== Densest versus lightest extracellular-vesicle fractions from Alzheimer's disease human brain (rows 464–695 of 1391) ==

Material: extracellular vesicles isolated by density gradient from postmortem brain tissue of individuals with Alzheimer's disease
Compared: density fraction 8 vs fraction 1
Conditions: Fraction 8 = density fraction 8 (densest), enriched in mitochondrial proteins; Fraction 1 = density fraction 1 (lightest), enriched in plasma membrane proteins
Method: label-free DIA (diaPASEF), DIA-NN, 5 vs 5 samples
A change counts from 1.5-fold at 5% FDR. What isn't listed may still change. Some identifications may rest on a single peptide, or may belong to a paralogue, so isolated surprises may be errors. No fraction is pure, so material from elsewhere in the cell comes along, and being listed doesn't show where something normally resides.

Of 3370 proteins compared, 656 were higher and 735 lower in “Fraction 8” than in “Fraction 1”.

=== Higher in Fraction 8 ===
gene_name	accession	name	fold_change
TSPAN3	O60637	Tetraspanin-3	7.3x
CAMKV	Q8NCB2	CaM kinase-like vesicle-associated protein	7.1x
FUNDC2	Q9BWH2	FUN14 domain-containing protein 2	7.1x
SDR39U1	Q9NRG7	Epimerase family protein SDR39U1	7.1x
SLC14A1	Q13336	Urea transporter 1	7.1x
IDH2	P48735	Isocitrate dehydrogenase [NADP], mitochondrial	7x
TMEM186	Q96B77	Transmembrane protein 186	7x
XPO1	O14980	Exportin-1	7x
COX6B1	P14854	Cytochrome c oxidase subunit 6B1	6.9x
NDUFAB1	O14561	Acyl carrier protein, mitochondrial	6.8x
TMEM245	Q9H330	Transmembrane protein 245	6.7x
RPL30	P62888	Large ribosomal subunit protein eL30	6.6x
TMEM33	P57088	Transmembrane protein 33	6.6x
DNM2/DNM1/DNM3	P50570	Dynamin-2	6.6x
TMEM231	Q9H6L2	Transmembrane protein 231	6.5x
H4C1	P62805	Histone H4	6.5x
ACSL6	Q9UKU0	Long-chain-fatty-acid--CoA ligase 6	6.4x
TUBAL3/TUBA4A	A6NHL2	Tubulin alpha chain-like 3	6.4x
GIT1	Q9Y2X7	ARF GTPase-activating protein GIT1	6.4x
KIF21B/KIF21A	O75037	Kinesin-like protein KIF21B	6.4x
HLA-DRB1/HLA-DPB1	P01911	HLA class II histocompatibility antigen, DRB1 beta chain	6.4x
CEND1	Q8N111	Cell cycle exit and neuronal differentiation protein 1	6.3x
CEPT1	Q9Y6K0	Choline/ethanolaminephosphotransferase 1	6.3x
DCLK2	Q8N568	Serine/threonine-protein kinase DCLK2	6.3x
PHF24	Q9UPV7	PHD finger protein 24	6.2x
FAHD1	Q6P587	Oxaloacetate tautomerase FAHD1, mitochondrial	6.2x
TFAM	Q00059	Transcription factor A, mitochondrial	6.2x
ACOX3	O15254	Peroxisomal acyl-coenzyme A oxidase 3	6.1x
BCKDHA	P12694	2-oxoisovalerate dehydrogenase subunit alpha, mitochondrial	6.1x
NFS1	Q9Y697	Cysteine desulfurase	6.1x
CKB	P12277	Creatine kinase B-type	6x
NAP1L1	P55209	Nucleosome assembly protein 1-like 1	6x
ANK1/ANK2/ANK3	P16157	Ankyrin-1	6x
GPSM1	Q86YR5	G-protein-signaling modulator 1	6x
TUBB4A/TUBB4B/TUBB3	P04350	Tubulin beta-4A chain	6x
RPS13	P62277	Small ribosomal subunit protein uS15	6x
DGLUCY	Q7Z3D6	D-glutamate cyclase, mitochondrial	6x
POTEI/ACTG2/ACTA1	P0CG38	POTE ankyrin domain family member I	5.9x
FARP1	Q9Y4F1	FERM, ARHGEF and pleckstrin domain-containing protein 1	5.9x
HSPE1	P61604	10 kDa heat shock protein, mitochondrial	5.9x
PRAF2	O60831	PRA1 family protein 2	5.9x
MAST3	O60307	Microtubule-associated serine/threonine-protein kinase 3	5.8x
TK2	O00142	Thymidine kinase 2, mitochondrial	5.8x
TCTN3	Q6NUS6	Tectonic-3	5.7x
SDHD	O14521	Succinate dehydrogenase [ubiquinone] cytochrome b small subunit, mitochondrial	5.7x
KIF2A	O00139	Kinesin-like protein KIF2A	5.7x
LONP1	P36776	Lon protease homolog, mitochondrial	5.7x
LYRM7	Q5U5X0	Complex III assembly factor LYRM7	5.7x
EMC10	Q5UCC4	ER membrane protein complex subunit 10	5.7x
ATP5F1D	P30049	ATP synthase F(1) complex subunit delta, mitochondrial	5.7x
CARMIL1	Q5VZK9	F-actin-uncapping protein LRRC16A	5.7x
PDK3	Q15120	[Pyruvate dehydrogenase (acetyl-transferring)] kinase isozyme 3, mitochondrial	5.7x
TMEM256	Q8N2U0	Transmembrane protein 256	5.7x
CPT2	P23786	Carnitine O-palmitoyltransferase 2, mitochondrial	5.6x
CKAP4	Q07065	Cytoskeleton-associated protein 4	5.6x
LYPLAL1	Q5VWZ2	Lysophospholipase-like protein 1	5.6x
ERGIC1	Q969X5	Endoplasmic reticulum-Golgi intermediate compartment protein 1	5.6x
SSBP1	Q04837	Single-stranded DNA-binding protein, mitochondrial	5.6x
SYNGAP1	Q96PV0	Ras/Rap GTPase-activating protein SynGAP	5.6x
VTA1	Q9NP79	Vacuolar protein sorting-associated protein VTA1 homolog	5.6x
MAPK9/MAPK10	P45984	Mitogen-activated protein kinase 9	5.6x
HSPA12A	O43301	Heat shock 70 kDa protein 12A	5.6x
C1QC	P02747	Complement C1q subcomponent subunit C	5.6x
CPT1A	P50416	Carnitine O-palmitoyltransferase 1, liver isoform	5.6x
EMC1	Q8N766	ER membrane protein complex subunit 1	5.5x
USP5	P45974	Ubiquitin carboxyl-terminal hydrolase 5	5.5x
ARHGEF9/SPATA13/ARHGEF4	O43307	Rho guanine nucleotide exchange factor 9	5.5x
PRXL2A	Q9BRX8	Peroxiredoxin-like 2A	5.4x
KCNN3	Q9UGI6	Small conductance calcium-activated potassium channel protein 3	5.4x
NDP	Q00604	Norrin	5.3x
AP3S1	Q92572	AP-3 complex subunit sigma-1	5.3x
HAPLN1	P10915	Hyaluronan and proteoglycan link protein 1	5.3x
DIRAS2	Q96HU8	GTP-binding protein Di-Ras2	5.2x
RPL35A	P18077	Large ribosomal subunit protein eL33	5.2x
RAB24	Q969Q5	Ras-related protein Rab-24	5.2x
RPL36A/RPL36AL	P83881	Large ribosomal subunit protein eL42	5.2x
C1QBP	Q07021	Complement component 1 Q subcomponent-binding protein, mitochondrial	5.1x
AIMP2	Q13155	Aminoacyl tRNA synthase complex-interacting multifunctional protein 2	5.1x
APMAP	Q9HDC9	Adipocyte plasma membrane-associated protein	5.1x
VCAN	P13611	Versican core protein	5.1x
LACTB	P83111	Serine beta-lactamase-like protein LACTB, mitochondrial	5.1x
OGDH	Q02218	2-oxoglutarate dehydrogenase complex component E1	5x
GUK1	Q16774	Guanylate kinase	5x
ALDH6A1	Q02252	Methylmalonate-semialdehyde/malonate-semialdehyde dehydrogenase [acylating], mitochondrial	5x
ARL8B	Q9NVJ2	ADP-ribosylation factor-like protein 8B	5x
RPL7	P18124	Large ribosomal subunit protein uL30	5x
EEF1A1/EEF1A1P5	P68104	Elongation factor 1-alpha 1	5x
PIPOX	Q9P0Z9	Peroxisomal sarcosine oxidase	5x
IDH3G	P51553	Isocitrate dehydrogenase [NAD] subunit gamma, mitochondrial	5x
KYAT3	Q6YP21	Kynurenine--oxoglutarate transaminase 3	5x
HSP90AA4P	Q58FG1	Putative heat shock protein HSP 90-alpha A4	5x
NSF	P46459	Vesicle-fusing ATPase	5x
PFKP	Q01813	ATP-dependent 6-phosphofructokinase, platelet type	4.9x
PIP4K2B	P78356	Phosphatidylinositol 5-phosphate 4-kinase type-2 beta	4.9x
SLC1A3/SLC1A6	P43003	Excitatory amino acid transporter 1	4.9x
DNM1	Q05193	Dynamin-1	4.9x
RPL14	P50914	Large ribosomal subunit protein eL14	4.9x
EIF4G2	P78344	Eukaryotic translation initiation factor 4 gamma 2	4.8x
MICU3	Q86XE3	Calcium uptake protein 3, mitochondrial	4.8x
IDH3B	O43837	Isocitrate dehydrogenase [NAD] subunit beta, mitochondrial	4.8x
MAP4K4/MINK1/TNIK	O95819	Mitogen-activated protein kinase kinase kinase kinase 4	4.8x
SRI	P30626	Sorcin	4.8x
AGPS	O00116	Alkyldihydroxyacetonephosphate synthase, peroxisomal	4.8x
MLC1	Q15049	Membrane protein MLC1	4.7x
VTN	P04004	Vitronectin	4.7x
DNAJB4	Q9UDY4	DnaJ homolog subfamily B member 4	4.7x
RPL19	P84098	Large ribosomal subunit protein eL19	4.6x
SNX3	O60493	Sorting nexin-3	4.6x
SLC25A24	Q6NUK1	Mitochondrial adenyl nucleotide antiporter SLC25A24	4.6x
SCD5	Q86SK9	Stearoyl-CoA desaturase 5	4.6x
NDUFAF3	Q9BU61	NADH dehydrogenase [ubiquinone] 1 alpha subcomplex assembly factor 3	4.6x
IVD	P26440	Isovaleryl-CoA dehydrogenase, mitochondrial	4.6x
EPB41L1	Q9H4G0	Band 4.1-like protein 1	4.6x
PRKCB/PRKCA	P05771	Protein kinase C beta type	4.5x
DHX29	Q7Z478	ATP-dependent RNA helicase DHX29	4.5x
VPS51	Q9UID3	Vacuolar protein sorting-associated protein 51 homolog	4.5x

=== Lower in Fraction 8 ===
gene	accession	description	fold_change
RALB	P11234	Ras-related protein Ral-B	4x
CA14	Q9ULX7	Carbonic anhydrase 14	3.9x
TSPAN2	O60636	Tetraspanin-2	3.9x
GPRIN1	Q7Z2K8	G protein-regulated inducer of neurite outgrowth 1	3.9x
PAK1	Q13153	Serine/threonine-protein kinase PAK 1	3.9x
SNAP23	O00161	Synaptosomal-associated protein 23	3.9x
CD14	P08571	Monocyte differentiation antigen CD14	3.9x
HLA-H/HLA-A/HLA-C	P01893	Putative HLA class I histocompatibility antigen, alpha chain H	3.9x
EIF3J	O75822	Eukaryotic translation initiation factor 3 subunit J	3.9x
QPRT	Q15274	Nicotinate-nucleotide pyrophosphorylase [carboxylating]	3.9x
PDXP	Q96GD0	Chronophin	3.9x
WARS1	P23381	Tryptophan--tRNA ligase, cytoplasmic	3.9x
RAB33B	Q9H082	Ras-related protein Rab-33B	3.8x
NPM1	P06748	Nucleophosmin	3.8x
NHERF2	Q15599	Na(+)/H(+) exchange regulatory cofactor NHE-RF2	3.8x
MACROD2	A1Z1Q3	ADP-ribose glycohydrolase MACROD2	3.8x
ASTN1	O14525	Astrotactin-1	3.8x
ALPL	P05186	Alkaline phosphatase, tissue-nonspecific isozyme	3.8x
FABP5	Q01469	Fatty acid-binding protein 5	3.8x
LYNX1	P0DP58	Ly-6/neurotoxin-like protein 1	3.8x
CPNE2	Q96FN4	Copine-2	3.8x
SORD	Q00796	Sorbitol dehydrogenase	3.8x
THY1	P04216	Thy-1 membrane glycoprotein	3.8x
ULK3	Q6PHR2	Serine/threonine-protein kinase ULK3	3.7x
MELTF	P08582	Melanotransferrin	3.7x
CHL1	O00533	Neural cell adhesion molecule L1-like protein	3.7x
PLAAT3	P53816	Phospholipase A and acyltransferase 3	3.7x
SUMO3/SUMO2	P55854	Small ubiquitin-related modifier 3	3.7x
FOLH1/FOLH1B	Q04609	Glutamate carboxypeptidase 2	3.7x
DDT	P30046	D-dopachrome decarboxylase	3.7x
GPRC5B	Q9NZH0	G-protein coupled receptor family C group 5 member B	3.7x
STX7	O15400	Syntaxin-7	3.7x
TAGLN2	P37802	Transgelin-2	3.7x
GDI2	P50395	Rab GDP dissociation inhibitor beta	3.7x
ALB	P02768	Albumin	3.7x
PSMB5	P28074	Proteasome subunit beta type-5	3.6x
NTM	Q9P121	Neurotrimin	3.6x
DDAH1	O94760	N(G),N(G)-dimethylarginine dimethylaminohydrolase 1	3.6x
IDS	P22304	Iduronate 2-sulfatase	3.6x
GPM6B	Q13491	Neuronal membrane glycoprotein M6-b	3.6x
CD44	P16070	CD44 antigen	3.6x
CYRIB	Q9NUQ9	CYFIP-related Rac1 interactor B	3.6x
HBB	P68871	Hemoglobin subunit beta	3.6x
TKFC	Q3LXA3	Triokinase/FMN cyclase	3.6x
RP2	O75695	Protein XRP2	3.6x
GRM1	Q13255	Metabotropic glutamate receptor 1	3.6x
ORM1	P02763	Alpha-1-acid glycoprotein 1	3.6x
BPNT1	O95861	3'(2'),5'-bisphosphate nucleotidase 1	3.6x
PACSIN1	Q9BY11	Protein kinase C and casein kinase substrate in neurons protein 1	3.6x
HPRT1	P00492	Hypoxanthine-guanine phosphoribosyltransferase	3.5x
ME1	P48163	NADP-dependent malic enzyme	3.5x
NCAM1	P13591	Neural cell adhesion molecule 1	3.5x
AKAP12	Q02952	A-kinase anchor protein 12	3.5x
PEBP1	P30086	Phosphatidylethanolamine-binding protein 1	3.5x
COPS6	Q7L5N1	COP9 signalosome complex subunit 6	3.5x
SIRPA	P78324	Tyrosine-protein phosphatase non-receptor type substrate 1	3.5x
DYNC1I2	Q13409	Cytoplasmic dynein 1 intermediate chain 2	3.5x
CA2	P00918	Carbonic anhydrase 2	3.5x
SERPINC1	P01008	Antithrombin-III	3.5x
HSPA1A/HSPA1B	P0DMV8	Heat shock 70 kDa protein 1A	3.5x
SRM	P19623	Spermidine synthase	3.5x
TWF1	Q12792	Twinfilin-1	3.5x
VAPA	Q9P0L0	Vesicle-associated membrane protein-associated protein A	3.5x
HPX	P02790	Hemopexin	3.5x
ABHD14B	Q96IU4	Putative protein-lysine deacylase ABHD14B	3.5x
ACTN1	P12814	Alpha-actinin-1	3.5x
RCC2	Q9P258	Protein RCC2	3.5x
SNCB	Q16143	Beta-synuclein	3.4x
INA	Q16352	Alpha-internexin	3.4x
GRB7	Q14451	Growth factor receptor-bound protein 7	3.4x
CDC42	P60953	Cell division control protein 42 homolog	3.4x
ENTPD1	P49961	Ectonucleoside triphosphate diphosphohydrolase 1	3.4x
DLG3	Q92796	Disks large homolog 3	3.4x
CALB2	P22676	Calretinin	3.4x
SEMA7A	O75326	Semaphorin-7A	3.4x
PPP5C	P53041	Serine/threonine-protein phosphatase 5	3.4x
PSME2	Q9UL46	Proteasome activator complex subunit 2	3.4x
NDRG3	Q9UGV2	Protein NDRG3	3.4x
NCL	P19338	Nucleolin	3.4x
TTC1	Q99614	Tetratricopeptide repeat protein 1	3.4x
GPM6A	P51674	Neuronal membrane glycoprotein M6-a	3.4x
GNB1	P62873	Guanine nucleotide-binding protein G(I)/G(S)/G(T) subunit beta-1	3.4x
UROD	P06132	Uroporphyrinogen decarboxylase	3.4x
BCAM	P50895	Basal cell adhesion molecule	3.4x
DHRS11	Q6UWP2	Dehydrogenase/reductase SDR family member 11	3.4x
IGHG2/IGHG3	P01859	Immunoglobulin heavy constant gamma 2	3.3x
PGM3	O95394	Phosphoacetylglucosamine mutase	3.3x
SELENBP1	Q13228	Methanethiol oxidase	3.3x
TUBB/TUBB4B/TUBB3/…	P07437	Tubulin beta chain	3.3x
ADH5	P11766	Alcohol dehydrogenase class-3	3.3x
PECAM1	P16284	Platelet endothelial cell adhesion molecule	3.3x
PGK1	P00558	Phosphoglycerate kinase 1	3.3x
ITGA1	P56199	Integrin alpha-1	3.3x
GOT1	P17174	Aspartate aminotransferase, cytoplasmic	3.3x
AHCY	P23526	Adenosylhomocysteinase	3.3x
PEPD	P12955	Xaa-Pro dipeptidase	3.3x
PCDH1	Q08174	Protocadherin-1	3.2x
SLC16A2	P36021	Monocarboxylate transporter 8	3.2x
ATP6V1F	Q16864	V-type proton ATPase subunit F	3.2x
BLMH	Q13867	Bleomycin hydrolase	3.2x
CAB39L	Q9H9S4	Calcium-binding protein 39-like	3.2x
MICAL3	Q7RTP6	[F-actin]-monooxygenase MICAL3	3.2x
SLC7A10	Q9NS82	Asc-type amino acid transporter 1	3.2x
RAB11B	Q15907	Ras-related protein Rab-11B	3.2x
METTL26	Q96S19	Methyltransferase-like 26	3.2x
DCTD	P32321	Deoxycytidylate deaminase	3.2x
CPNE8/CPNE9/CPNE5	Q86YQ8	Copine-8	3.2x
SCAMP1	O15126	Secretory carrier-associated membrane protein 1	3.2x
SLC8A2	Q9UPR5	Sodium/calcium exchanger 2	3.1x
PSMC4	P43686	26S proteasome regulatory subunit 6B	3.1x
INPP1	P49441	Inositol polyphosphate 1-phosphatase	3.1x
HEBP1	Q9NRV9	Heme-binding protein 1	3.1x
UBQLN2/UBQLN1	Q9UHD9	Ubiquilin-2	3.1x
NAPEPLD	Q6IQ20	N-acyl-phosphatidylethanolamine-hydrolyzing phospholipase D	3.1x
GSS	P48637	Glutathione synthetase	3.1x
GSTM5	P46439	Glutathione S-transferase Mu 5	3.1x